**Gallus gallus CLU Clusterin [A0A8V0Y0J2]**

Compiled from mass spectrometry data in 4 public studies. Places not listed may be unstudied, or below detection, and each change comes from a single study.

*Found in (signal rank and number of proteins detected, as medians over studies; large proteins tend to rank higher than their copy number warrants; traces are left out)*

egg vitelline membrane | rank 27 of 120 (1 study)
blood plasma | rank 110 of 660 (1 study)
brain | rank 2500 of 6300 (1 study)

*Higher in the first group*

day 15 vs day 1 of chondrogenic culture — chondrogenic micromass cultures from chicken embryonic limb bud chondroprogenitor cells — quantified only in Day 15 (n=3)